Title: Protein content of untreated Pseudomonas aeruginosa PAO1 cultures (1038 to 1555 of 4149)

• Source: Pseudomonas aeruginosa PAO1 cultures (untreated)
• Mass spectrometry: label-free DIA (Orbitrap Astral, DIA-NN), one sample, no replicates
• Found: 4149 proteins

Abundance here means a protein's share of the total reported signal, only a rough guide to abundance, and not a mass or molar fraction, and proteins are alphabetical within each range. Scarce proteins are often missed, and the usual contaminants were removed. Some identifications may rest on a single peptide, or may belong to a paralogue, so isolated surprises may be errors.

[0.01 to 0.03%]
• A0A494WBC5
• aer (Methyl-accepting chemotaxis protein Aer)
• aguA (Agmatine deiminase)
• ahpF (Alkyl hydroperoxide reductase subunit F)
• algB (Alginate biosynthesis transcriptional regulatory protein AlgB)
• algQ (Transcriptional regulatory protein AlgQ)
• algU (RNA polymerase sigma-H factor)
• alkT (Rubredoxin-NAD(+) reductase)
• amiR (Aliphatic amidase regulator)
• amrZ (Transcription factor AmrZ)
• antA (Anthranilate dioxygenase large subunit)
• aotM (Histidine/lysine/arginine/ornithine transport system permease protein HisM)
• aotP (Arginine/ornithine transport ATP-binding protein AotP)
• aotQ (Histidine/lysine/arginine/ornithine transport system permease protein HisQ)
• apaH (Bis(5'-nucleosyl)-tetraphosphatase, symmetrical)
• apt (Adenine phosphoribosyltransferase)
• argA (Amino-acid acetyltransferase)
• argH (Argininosuccinate lyase)
• arnB (UDP-4-amino-4-deoxy-L-arabinose--oxoglutarate aminotransferase)
• bauA (Beta-alanine--pyruvate aminotransferase)
• bauR (HTH-type transcriptional activator BauR)
• bolA (Morphogene protein BolA)
• cafA (Ribonuclease G)
• calB (Probable coniferyl aldehyde dehydrogenase)
• catA (catechol 1,2-dioxygenase)
• ccmE (Cytochrome c-type biogenesis protein CcmE)
• ccoN2 (cytochrome-c oxidase)
• cds1 (L-cysteine desulfhydrase Cds1)
• cheZ (Protein phosphatase CheZ)
• chpA (Chemotaxis protein CheA)
• clpV1 (AAA+ ATPase ClpV1)
• cmk (Cytidylate kinase)
• cobO (Corrinoid adenosyltransferase)
• cobW (Zinc chaperone CobW)
• coq7 (3-demethoxyubiquinol 3-hydroxylase)
• cpo (Chloroperoxidase)
• crc (Catabolite repression control protein)
• cyaY (Iron-sulfur cluster assembly protein CyaY)
• cycH (Cytochrome c-type biogenesis protein CycH)
• cysA (Sulfate/thiosulfate import ATP-binding protein CysA)
• cysG (Siroheme synthase)
• cysH (Adenosine 5'-phosphosulfate reductase)
• cysM (Cysteine synthase B)
• dapF (Diaminopimelate epimerase)
• dauB (NAD(P)H-dependent anabolic L-arginine dehydrogenase DauB)
• dbpA (RNA helicase DbpA)
• dcd (dCTP deaminase)
• dctD (C4-dicarboxylate transport transcriptional regulatory protein DctD)
• dctQ (C4-dicarboxylate TRAP transporter small permease protein DctQ)
• ddlA (D-alanine--D-alanine ligase A)
• der (GTPase Der)
• dgt (Probable deoxyguanosinetriphosphate triphosphohydrolase)
• dgt2 (Deoxyguanosinetriphosphate triphosphohydrolase-like protein)
• dnaX (DNA polymerase III subunit gamma/tau)
• dsbE (Thiol:disulfide interchange protein DsbE)
• dsdA (Probable D-serine dehydratase)
• dut (Deoxyuridine 5'-triphosphate nucleotidohydrolase)
• eda (2-dehydro-3-deoxy-phosphogluconate aldolase)
• engB (Probable GTP-binding protein EngB)
• era (GTPase Era)
• fabI (Enoyl-[acyl-carrier-protein] reductase [NADH] FabI)
• fadD2 (Long-chain-fatty-acid--CoA ligase)
• fdnI (Nitrate-inducible formate dehydrogenase, gamma subunit)
• fdx (2Fe-2S ferredoxin)
• fimW (Cyclic-di-GMP receptor FimW)
• fimX (FimX)
• fklB (Peptidyl-prolyl cis-trans isomerase)
• flgM (Negative regulator of flagellin synthesis)
• flhB (Flagellar biosynthetic protein FlhB)
• fliA (RNA polymerase sigma factor FliA)
• fliN (Flagellar motor switch protein FliN)
• folP (Dihydropteroate synthase)
• folX (Dihydroneopterin triphosphate 2'-epimerase)
• ftsE (Cell division ATP-binding protein FtsE)
• ftsK (DNA translocase FtsK)
• ftsY (Signal recognition particle receptor FtsY)
• gacA (Response regulator GacA)
• gatC (Glutamyl-tRNA(Gln) amidotransferase subunit C)
• gbcA (Glycine betaine monooxygenase oxygenase subunit)
• gbcB (Glycine betaine monooxygenase reductase subunit)
• gcd (Glucose dehydrogenase)
• gcvP2 (Glycine dehydrogenase (decarboxylating) 2)
• glnE (Bifunctional glutamine synthetase adenylyltransferase/adenylyl-removing enzyme)
• glpK2 (Glycerol kinase 2)
• gmd (GDP-mannose 4,6-dehydratase)
• gmk (Guanylate kinase)
• hemF (Oxygen-dependent coproporphyrinogen-III oxidase)
• hflD (High frequency lysogenization protein HflD homolog)
• hisC1 (Histidinol-phosphate aminotransferase 1)
• hisI (Phosphoribosyl-AMP cyclohydrolase)
• hldE (Bifunctional protein HldE)
• hpcB (Homoprotocatechuate 2,3-dioxygenase)
• hpcC (5-carboxy-2-hydroxymuconate semialdehyde dehydrogenase)
• hprA (Glycerate dehydrogenase)
• hscA (Chaperone protein HscA homolog)
• hutC (Histidine utilization repressor)
• hutI (Imidazolonepropionase)
• icp (Inhibitor of cysteine peptidase)
• ilvA1 (L-threonine dehydratase)
• inh (Proteinase inhibitor)
• ispH (4-hydroxy-3-methylbut-2-enyl diphosphate reductase)
• ivy (Inhibitor of vertebrate lysozyme)
• kdpE (Two-component response regulator KdpE)
• kdsB (3-deoxy-manno-octulosonate cytidylyltransferase)
• kdsD (Arabinose 5-phosphate isomerase KdsD)
• kynU (Kynureninase)
• leuD (3-isopropylmalate dehydratase small subunit)
• lgt (Phosphatidylglycerol--prolipoprotein diacylglyceryl transferase)
• lhpL (Bifunctional trans-3-hydroxy-L-proline dehydratase/2-epimerase)
• ligA (DNA ligase)
• lnt (Apolipoprotein N-acyltransferase)
• lpxA (Acyl-[acyl-carrier-protein]--UDP-N-acetylglucosamine O-acyltransferase)
• lpxD (UDP-3-O-acylglucosamine N-acyltransferase)
• mcpK (Methyl-accepting chemotaxis protein McpK)
• mdcA (Malonate decarboxylase alpha subunit)
• metH (Methionine synthase)
• mexI (Probable Resistance-Nodulation-Cell Division (RND) efflux transporter)
• mexR (Multidrug resistance operon repressor)
• mfd (Transcription-repair-coupling factor)
• minC (Probable septum site-determining protein MinC)
• moaC (Cyclic pyranopterin monophosphate synthase)
• motA (Chemotaxis protein MotA)
• mpl (UDP-N-acetylmuramate--L-alanyl-gamma-D-glutamyl-meso-2,6-diaminoheptandioate ligase)
• mqo1 (Probable malate:quinone oxidoreductase 1)
• mraY (Phospho-N-acetylmuramoyl-pentapeptide-transferase)
• mraZ (Transcriptional regulator MraZ)
• mrcA (Penicillin-binding protein 1A)
• msbA (ATP-dependent lipid A-core flippase)
• mtnA (Methylthioribose-1-phosphate isomerase)
• mtnC (Enolase-phosphatase E1)
• mucA (Sigma factor AlgU negative regulatory protein)
• murF (UDP-N-acetylmuramoyl-tripeptide--D-alanyl-D-alanine ligase)
• murG (UDP-N-acetylglucosamine--N-acetylmuramyl-(pentapeptide) pyrophosphoryl-undecaprenol N-acetylglucosamine transferase)
• mutL (DNA mismatch repair protein MutL)
• mutM (Formamidopyrimidine-DNA glycosylase)
• mutS (DNA mismatch repair protein MutS)
• nadC (Nicotinate-nucleotide pyrophosphorylase [carboxylating])
• nadK (NAD kinase)
• narG (nitrate reductase (quinone))
• narX (Sensor protein)
• ndh (NADH dehydrogenase)
• nfxB (HTH-type transcriptional regulator NfxB)
• nirF (Protein NirF)
• norB (Nitric oxide reductase subunit B)
• norC (Nitric oxide reductase subunit C)
• nqrB (Na(+)-translocating NADH-quinone reductase subunit B)
• nuh (Nonspecific ribonucleoside hydrolase)
• nuoN (NADH-quinone oxidoreductase subunit N)
• nusB (Transcription antitermination protein NusB)
• obg (GTPase Obg)
• ohrR (OhrR)
• opdO (Pyroglutatmate porin OpdO)
• opgH (Glucans biosynthesis glucosyltransferase H)
• ORF16 (Uncharacterized protein)
• orn (Oligoribonuclease)
• PA0011 (Probable 2-OH-lauroyltransferase)
• PA0056 (Probable transcriptional regulator)
• PA0068 (Uncharacterized protein)
• PA0078 (OmpA-like domain-containing protein)
• PA0120 (Probable transcriptional regulator)
• PA0126 (Lipoprotein)
• PA0127 (Water stress and hypersensitive response domain-containing protein)
• PA0148 (Adenine deaminase)
• PA0170 (SiaC family regulatory phosphoprotein domain-containing protein)
• PA0171 (ATP-binding protein)
• PA0172 (HAMP domain-containing protein)
• PA0179 (Probable two-component response regulator)
• PA0236 (Probable transcriptional regulator)
• PA0295 (Probable periplasmic polyamine binding protein)
• PA0305 (Penicillin acylase family protein)
• PA0309 (DUF2059 domain-containing protein)
• PA0323 (Probable binding protein component of ABC transporter)
• PA0335 (Histidinol-phosphatase)
• PA0344 (G domain-containing protein)
• PA0370 (Ribosomal RNA small subunit methyltransferase D)
• PA0371 (Insulinase family protein)
• PA0394 (Pyridoxal phosphate homeostasis protein)
• PA0461 (Phospholipid/glycerol acyltransferase domain-containing protein)
• PA0469 (PPM-type phosphatase domain-containing protein)
• PA0473 (Probable glutathione S-transferase)
• PA0534 (FAD dependent oxidoreductase domain-containing protein)
• PA0541 (Cytochrome c)
• PA0553 (Uncharacterized protein)
• PA0558 (Methyltransferase type 11 domain-containing protein)
• PA0568 (DUF6985 domain-containing protein)
• PA0653 (OsmC family protein)
• PA0704 (Probable amidase)
• PA0758 (HDOD domain-containing protein)
• PA0769 (DUF4845 domain-containing protein)
• PA0788 (peptidoglycan glycosyltransferase)
• PA0804 (Probable oxidoreductase)
• PA0832 (Metallo-beta-lactamase domain-containing protein)
• PA0848 (Thioredoxin peroxidase)
• PA0891 (Succinylglutamate desuccinylase/Aspartoacylase catalytic domain-containing protein)
• PA0935 (Nucleoside triphosphate pyrophosphohydrolase)
• PA0937 (DUF2058 domain-containing protein)
• PA0961 (Probable cold-shock protein)
• PA1069 (Tetratricopeptide repeat protein)
• PA1112 (Glucose/Sorbosone dehydrogenase domain-containing protein)
• PA1140 (Cupin type-2 domain-containing protein)
• PA1160 (Uncharacterized protein)
• PA1171 (Probable transglycolase)
• PA1200 (O-methyltransferase)
• PA1206 (DUF1857 family protein)
• PA1216 (Methyltransferase domain-containing protein)
• PA1222 (Membrane-bound lytic murein transglycosylase A)
• PA1254 (Probable dihydrodipicolinate synthetase)
• PA1268 (4-hydroxyproline 2-epimerase)
• PA1307 (Glutamine amidotransferase type-2 domain-containing protein)
• PA1330 (Probable short-chain dehydrogenase)
• PA1358 (PhnB-like domain-containing protein)
• PA1520 (Probable transcriptional regulator)
• PA1576 (Probable 3-hydroxyisobutyrate dehydrogenase)
• PA1615 (Probable lipase)
• PA1618 (Putative esterase PA1618)
• PA1624 (Uncharacterized protein PA1624)
• PA1641 (Lipoprotein)
• PA1662 (Probable ClpA/B-type protease)
• PA1689 (Sulfatase N-terminal domain-containing protein)
• PA1733 (Peptidase)
• PA1749 (N-acetyltransferase domain-containing protein)
• PA1750 (Phospho-2-dehydro-3-deoxyheptonate aldolase)
• PA1755 (Glutaredoxin)
• PA1760 (Probable transcriptional regulator)
• PA1766 (ATP-grasp domain-containing protein)
• PA1768 (Retropepsin-like aspartic endopeptidase domain-containing protein)
• PA1769 (Putative phosphoenolpyruvate synthase regulatory protein)
• PA1791 (Band 7 domain-containing protein)
• PA1810 (Probable binding protein component of ABC transporter)
• PA1817 (SnoaL-like domain-containing protein)
• PA1819 (Arginine/agmatine antiporter)
• PA1832 (Probable protease)
• PA1860 (Class I SAM-dependent methyltransferase)
• PA1880 (Probable oxidoreductase)
• PA1890 (Probable glutathione S-transferase)
• PA1941 (Cytochrome c domain-containing protein)
• PA1944 (ATP-grasp domain-containing protein)
• PA1997 (Probable AMP-binding enzyme)
• PA2024 (Uncharacterized protein PA2024)
• PA2032 (Probable transcriptional regulator)
• PA2033 (FAD-binding FR-type domain-containing protein)
• PA2040 (Probable glutamine synthetase)
• PA2197 (Enoyl reductase (ER) domain-containing protein)
• PA2328 (ABC transporter substrate-binding protein)
• PA2378 (Probable aldehyde dehydrogenase)
• PA2464 (Secreted protein)
• PA2491 (Probable oxidoreductase)
• PA2536 (Probable phosphatidate cytidylyltransferase)
• PA2537 (Probable acyltransferase)
• PA2544 (N-acetyltransferase domain-containing protein)
• PA2557 (Probable AMP-binding enzyme)
• PA2562 (RcnB family protein)
• PA2567 (Cyclic di-GMP phosphodiesterase PA2567)
• PA2571 (histidine kinase)
• PA2572 (Probable two-component response regulator)
• PA2573 (Probable chemotaxis transducer)
• PA2581 (Lipoprotein)
• PA2588 (Probable transcriptional regulator)
• PA2592 (Putrescine/agmatine-binding protein)
• PA2609 (Glycosyl transferase family 3 N-terminal domain-containing protein)
• PA2630 (JmjC domain-containing protein)
• PA2679 (Methyltransferase type 11 domain-containing protein)
• PA2705 (VWA domain-containing protein)
• PA2713 (HTH hxlR-type domain-containing protein)
• PA2721 (PhnB-like domain-containing protein)
• PA2725 (Probable chaperone)
• PA2737 (HTH merR-type domain-containing protein)
• PA2797 (STAS domain-containing protein)
• PA2798 (Probable two-component response regulator)
• PA2800 (VacJ family lipoprotein)
• PA2812 (Probable ATP-binding component of ABC transporter)
• PA2813 (Glutathione S-transferase GstB)
• PA2820 (Uncharacterized protein)
• PA2823 (Uncharacterized protein)
• PA2828 (Glutamate-pyruvate aminotransferase AlaA)
• PA2841 (Enoyl-CoA hydratase EchA19)
• PA2848 (Probable transcriptional regulator)
• PA2874 (Uncharacterized protein)
• PA2957 (Probable transcriptional regulator)
• PA2973 (Probable peptidase)
• PA2983 (Probable tolQ-type transport protein)
• PA2990 (Probable phosphodiesterase)
• PA3003 (Peptidoglycan-binding protein CsiV)
• PA3012 (DUF1653 domain-containing protein)
• PA3020 (Probable soluble lytic transglycosylase)
• PA3042 (Uncharacterized protein)
• PA3079 (SSD domain-containing protein)
• PA3081 (DUF1329 domain-containing protein)
• PA3093 (CN hydrolase domain-containing protein)
• PA3123 (RidA family protein)
• PA3170 (Amidohydrolase-related domain-containing protein)
• PA3213 (Mce/MlaD domain-containing protein)
• PA3214 (ABC-type transport auxiliary lipoprotein component domain-containing protein)
• PA3225 (Probable transcriptional regulator)
• PA3255 (Phosphoserine phosphatase)
• PA3271 (histidine kinase)
• PA3331 (Cytochrome P450)
• PA3341 (Probable transcriptional regulator)
• PA3435 (Uncharacterized protein PA3435)
• PA3450 (Probable antioxidant protein)
• PA3465 (Major facilitator superfamily (MFS) profile domain-containing protein)
• PA3466 (Probable ATP-dependent RNA helicase)
• PA3468 (Mechanosensing system component YbdG)
• PA3496 (Leucyl-tRNA synthetase)
• PA3539 (UPF0246 protein PA3539)
• PA3567 (Zinc-type alcohol dehydrogenase-like protein)
• PA3568 (Uncharacterized protein PA3568)
• PA3580 (Cys-tRNA(Pro)/Cys-tRNA(Cys) deacylase)
• PA3602 (Glutamate synthase domain-containing protein)
• PA3615 (AMP nucleosidase)
• PA3664 (ArsC family reductase)
• PA3678 (Probable transcriptional regulator)
• PA3697 (Flavohemoglobin expression-modulating QEGLA motif protein)
• PA3699 (Probable transcriptional regulator)
• PA3716 (WG repeat-containing protein)
• PA3732 (DUF2170 family protein)
• PA3733 (CoA transferase)
• PA3762 (NGG1p interacting factor NIF3)
• PA3798 (Probable aminotransferase)
• PA3827 (LPS export ABC transporter permease LptG)
• PA3830 (Probable transcriptional regulator)
• PA3838 (Probable ATP-binding component of ABC transporter)
• PA3852 (GST N-terminal domain-containing protein)
• PA3856 (SnoaL-like domain-containing protein)
• PA3858 (Probable amino acid-binding protein)
• PA3860 (Probable AMP-binding enzyme)
• PA3865 (Probable amino acid binding protein)
• PA3891 (Quaternary amine transport ATP-binding protein)
• PA3919 (PIN domain-containing protein)
• PA3925 (Probable acyl-CoA thiolase)
• PA3928 (DUF2474 domain-containing protein)
• PA3972 (Probable acyl-CoA dehydrogenase)
• PA3981 (PhoH-like protein)
• PA4010 (Putative 3-methyladenine DNA glycosylase)
• PA4017 (Oxidoreductase)
• PA4026 (Probable acetyltransferase)
• PA4035 (FecR protein domain-containing protein)
• PA4058 (Lipoprotein)
• PA4073 (Probable aldehyde dehydrogenase)
• PA4090 (DUF2218 domain-containing protein)
• PA4129 (DUF934 domain-containing protein)
• PA4130 (Probable sulfite or nitrite reductase)
• PA4163 (Amidase domain-containing protein)
• PA4198 (Probable AMP-binding enzyme)
• PA4290 (Probable chemotaxis transducer)
• PA4348 (Metallo-beta-lactamase domain-containing protein)
• PA4349 (Acyl-CoA dehydrogenase)
• PA4361 (Probable oxidoreductase)
• PA4369 (LemA family protein)
• PA4384 (Chromosome partitioning protein ParB)
• PA4387 (Membrane protein FxsA)
• PA4394 (Small-conductance mechanosensitive channel)
• PA4399 (Corrinoid adenosyltransferase)
• PA4401 (Probable glutathione S-transferase)
• PA4440 (Thioesterase domain-containing protein)
• PA4452 (STAS domain-containing protein)
• PA4456 (Intermembrane phospholipid transport system ATP-binding protein MlaF)
• PA4461 (Lipopolysaccharide export system ATP-binding protein LptB)
• PA4476 (YhdP central domain-containing protein)
• PA4498 (Probable metallopeptidase)
• PA4504 (Probable permease of ABC transporter)
• PA4520 (Probable chemotaxis transducer)
• PA4604 (CobW C-terminal domain-containing protein)
• PA4608 (Cyclic diguanosine monophosphate-binding protein PA4608)
• PA4615 (ferredoxin--NADP(+) reductase)
• PA4624 (POTRA domain-containing protein)
• PA4633 (Probable chemotaxis transducer)
• PA4636 (Phospholipid/glycerol acyltransferase domain-containing protein)
• PA4643 (Secreted protein)
• PA4645 (Probable purine/pyrimidine phosphoribosyl transferase)
• PA4667 (TPR repeat-containing protein PA4667)
• PA4675 (Ferric aerobactin receptor)
• PA4689 (Mce/MlaD domain-containing protein)
• PA4715 (Probable aminotransferase)
• PA4717 (Neutral zinc metallopeptidase)
• PA4772 (D-lactate dehydrogenase (cytochrome))
• PA4785 (Probable acyl-CoA thiolase)
• PA4786 (Probable short-chain dehydrogenase)
• PA4875 (MOSC domain-containing protein)
• PA4915 (Probable chemotaxis transducer)
• PA4960 (Phosphoserine phosphatase)
• PA4966 (Phytase-like domain-containing protein)
• PA4974 (Probable outer membrane protein)
• PA4991 (Probable FAD-dependent oxidoreductase PA4991)
• PA5004 (Probable glycosyl transferase)
• PA5027 (UspA domain-containing protein)
• PA5028 (AAA domain-containing protein)
• PA5052 (SPOR domain-containing protein)
• PA5061 (Poly(3-hydroxyalkanoate) granule-associated protein PhaI)
• PA5096 (Probable binding protein component of ABC transporter)
• PA5137 (Solute-binding protein family 3/N-terminal domain-containing protein)
• PA5138 (Solute-binding protein family 3/N-terminal domain-containing protein)
• PA5152 (Probable ATP-binding component of ABC transporter)
• PA5154 (Probable permease of ABC transporter)
• PA5194 (Phosphatidic acid phosphatase type 2/haloperoxidase domain-containing protein)
• PA5201 (S1 motif domain-containing protein)
• PA5208 (TIGR00153 family protein)
• PA5209 (CYTH domain-containing protein)
• PA5210 (Probable secretion pathway ATPase)
• PA5221 (Probable FAD-dependent monooxygenase)
• PA5225 (UPF0149 protein PA5225)
• PA5232 (Multidrug resistance protein MdtA-like alpha-helical hairpin domain-containing protein)
• PA5269 (Uncharacterized protein)
• PA5291 (Probable choline transporter)
• PA5299 (Acetyl-CoA hydrolase/transferase C-terminal domain-containing protein)
• PA5301 (Probable transcriptional regulator)
• PA5305 (DUF1318 domain-containing protein)
• PA5307 (Uncharacterized protein)
• PA5317 (Probable binding protein component of ABC dipeptide transporter)
• PA5330 (DUF4124 domain-containing protein)
• PA5335 (YicC family protein)
• PA5343 (NAD-dependent epimerase/dehydratase domain-containing protein)
• PA5397 (4-vinyl reductase 4VR domain-containing protein)
• PA5422 (Putative glucose-6-phosphate 1-epimerase)
• PA5438 (Probable transcriptional regulator)
• PA5507 (Isochorismatase-like domain-containing protein)
• PA5509 (N-formylglutamate amidohydrolase)
• PA5527 (Knr4/Smi1-like domain-containing protein)
• PA5530 (Probable MFS dicarboxylate transporter)
• parE (DNA topoisomerase 4 subunit B)
• pchD (Pyochelin synthase PchD)
• pchG (Pyochelin biosynthetic protein PchG)
• pcnB (Poly(A) polymerase I)
• pctB (Methyl-accepting chemotaxis protein PctB)
• pdxB (Erythronate-4-phosphate dehydrogenase)
• pelC (PelC)
• pgl (6-phosphogluconolactonase)
• phaC1 (Class II poly(R)-hydroxyalkanoic acid synthase)
• pheC (Cyclohexadienyl dehydratase)
• phhA (Phenylalanine-4-hydroxylase)
• phzG1 (Probable pyridoxamine 5'-phosphate oxidase)
• pilB (Type IV pilus assembly ATPase PilB)
• pilF (Type IV pilus assembly protein PilF)
• pilI (Protein PilI)
• pilR (Response regulator protein PilR)
• pilU (Type IV pilus ATPase PilU)
• pilZ (Type 4 fimbrial biogenesis protein PilZ)
• piuC (PKHD-type hydroxylase PiuC)
• pmbA (PmbA protein)
• pmpR (Transcriptional regulatory protein PmpR)
• pntAA (NAD(P) transhydrogenase subunit alpha part 1)
• polA (DNA polymerase I)
• ppiD (Periplasmic chaperone PpiD)
• ppk2 (GDP-polyphosphate phosphotransferase)
• pprB (Two-component response regulator PprB)
• ppx (Exopolyphosphatase)
• pqsB (2-heptyl-4(1H)-quinolone synthase subunit PqsB)
• pqsC (2-heptyl-4(1H)-quinolone synthase subunit PqsC)
• pqsH (2-heptyl-3-hydroxy-4(1H)-quinolone synthase)
• prfB (Peptide chain release factor 2)
• prfC (Peptide chain release factor 3)
• prlC (oligopeptidase A)
• pslA (PslA)
• pslF (PslF)
• pslL (Acyltransferase 3 domain-containing protein)
• psrA (Transcriptional regulator PsrA)
• pssA (CDP-diacylglycerol--serine O-phosphatidyltransferase)
• pstS (Phosphate-binding protein PstS)
• pxpA3 (5-oxoprolinase subunit A 3)
• pyrB (Aspartate carbamoyltransferase catalytic subunit)
• pyrD (Dihydroorotate dehydrogenase (quinone))
• pyrF (Orotidine 5'-phosphate decarboxylase)
• rapA (RNA polymerase-associated protein RapA)
• ratA (Ribosome association toxin RatA)
• rbfA (Ribosome-binding factor A)
• rbsA (Ribose transport protein RbsA)
• rbsK (Ribokinase)
• rhdA (Thiosulfate sulfurtransferase)
• rhlB (ATP-dependent RNA helicase RhlB)
• rhlR (HTH-type quorum-sensing regulator RhlR)
• ribD (Riboflavin biosynthesis protein RibD)
• rlmE (Ribosomal RNA large subunit methyltransferase E)
• rlmJ (Ribosomal RNA large subunit methyltransferase J)
• rlmM (Ribosomal RNA large subunit methyltransferase M)
• rluD (Ribosomal large subunit pseudouridine synthase D)
• rmlD (dTDP-4-dehydrorhamnose reductase)
• rpiA (Ribose-5-phosphate isomerase A)
• rpmE2 (Large ribosomal subunit protein bL31B)
• rpoS (RNA polymerase sigma factor RpoS)
• rsmG (Ribosomal RNA small subunit methyltransferase G)
• rsmH (Ribosomal RNA small subunit methyltransferase H)
• rubA1 (Rubredoxin-1)
• ruvB (Holliday junction branch migration complex subunit RuvB)
• sdaA (L-serine dehydratase)
• secE (Protein translocase subunit SecE)
• secF (Protein translocase subunit SecF)
• selA (L-seryl-tRNA(Sec) selenium transferase)
• senC (SenC)
• sltB1 (Soluble lytic transglycosylase B)
• smc (Chromosome partition protein Smc)
• smpB (SsrA-binding protein)
• soj (Chromosome partitioning protein Soj)
• soxA (Sarcosine oxidase alpha subunit)
• spdH (Spermidine dehydrogenase, SpdH)
• speE1 (Polyamine aminopropyltransferase 1)
• spuG (Polyamine transport protein PotH)
• srkA (Stress response kinase A)
• sspB (Stringent starvation protein B)
• sstT (Serine/threonine transporter SstT)
• tesA (Esterase TesA)
• thiO (Glycine oxidase)
• thrH (Phosphoserine phosphatase ThrH)
• thyA (Thymidylate synthase)
• tlpQ (Methyl-accepting chemotaxis protein TlpQ)
• tonB (Protein TonB)
• tpm (Thiopurine S-methyltransferase)
• trmB (tRNA (guanine-N(7)-)-methyltransferase)
• trpD (Anthranilate phosphoribosyltransferase)
• ubiD (3-octaprenyl-4-hydroxybenzoate carboxy-lyase)
• ubiG (Ubiquinone biosynthesis O-methyltransferase)
• ubiH (UbiH protein)
• ubiJ (Ubiquinone biosynthesis accessory factor UbiJ)
• ung (Uracil-DNA glycosylase)
• uvrA (UvrABC system protein A)
• wbpM (Nucleotide sugar epimerase/dehydratase WbpM)
• xpt (Xanthine phosphoribosyltransferase)
• zapA (Cell division protein ZapA)
• zwf (Glucose-6-phosphate 1-dehydrogenase)